## CCT2 – T-complex protein 1 subunit beta, Sus scrofa [F6Q936]

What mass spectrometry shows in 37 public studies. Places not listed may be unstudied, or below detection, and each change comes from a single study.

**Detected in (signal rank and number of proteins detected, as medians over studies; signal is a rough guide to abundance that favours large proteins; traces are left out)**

- peripheral blood mononuclear cells: rank 89 of 2800 (1 study)
- IPEC-J2 cells: rank 81 of 2000 (1 study)
- endometrium: rank 150 of 5100 (1 study)
- pancreatic ductal organoids: rank 190 of 8300 (1 study)
- pituitary gland: rank 170 of 6400 (1 study)
- IPEC-J2 cells (Sus scrofa with Salmonella enterica): rank 100 of 2100 (1 study)
- cerebral cortex: rank 170 of 4600 (1 study)
- granulosa cells: rank 160 of 3700 (2 studies, 94 to 240)
- anterior pituitary cells: rank 230 of 6400 (1 study)
- left atrium: rank 210 of 5200 (1 study)
- jejunum (Sus scrofa domesticus with Porcine epidemic diarrhea virus): rank 100 of 1300 (1 study)
- left ventricle: rank 220 of 5000 (1 study)
- right atrium: rank 230 of 5200 (1 study)
- jejunum: rank 120 of 1300 (1 study)
- right ventricle: rank 240 of 5000 (1 study)
- sperm: rank 160 of 1800 (1 study)
- airway leukocytes: rank 180 of 2400 (1 study)
- caudate nucleus: rank 290 of 5100 (1 study)
- kidney: rank 260 of 3300 (1 study)
- sperm: rank 190 of 1700 (1 study)
- longissimus dorsi muscle: rank 330 of 5100 (1 study)
- lung upper lobe: rank 260 of 2900 (1 study)
- small intestine submucosa: rank 180 of 1300 (1 study)
- lung lower lobe: rank 300 of 3200 (1 study)
- jejunum: rank 310 of 3500 (1 study)
- duodenum: rank 380 of 3500 (1 study)
- breast: rank 300 of 2200 (1 study)
- liver: rank 400 of 3700 (2 studies, 350 to 450)
- pancreas: rank 610 of 6500 (2 studies, 550 to 660)
- lung: rank 520 of 4200 (2 studies, 240 to 810)
- stomach fundus: rank 390 of 2400 (1 study)
- distal colon: rank 460 of 3200 (1 study)
- skeletal muscle: rank 380 of 1900 (2 studies, 300 to 460)
- stomach pylorus: rank 480 of 3000 (1 study)
- cecum: rank 600 of 3500 (1 study)
- lung: rank 690 of 4600 (1 study)
- glomerulus: rank 400 of 1400 (1 study)
- ileum: rank 620 of 3300 (1 study)
- proximal colon: rank 660 of 3500 (1 study)
- heart left ventricle: rank 590 of 2400 (2 studies, 450 to 730)
- vocal fold: rank 480 of 1600 (1 study)
- bladder urothelium: rank 280 of 490 (1 study)
- artery: rank 660 of 2100 (1 study)
- fermented sausage (Sus scrofa with Lactococcus lactis): rank 660 of 1900 (1 study)
- oocytes: rank 700 of 1700 (1 study)
- heart: rank 830 of 2400 (1 study)
- blood plasma: rank 630 of 1000 (1 study)

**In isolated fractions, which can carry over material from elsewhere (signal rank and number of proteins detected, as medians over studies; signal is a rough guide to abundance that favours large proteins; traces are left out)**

- liver, microsomes: rank 100 of 1600 (1 study)
- liver, microsomes: rank 250 of 1800 (1 study)
- kidney, cytosol: rank 340 of 1600 (1 study)
- liver, cytosol: rank 330 of 1300 (1 study)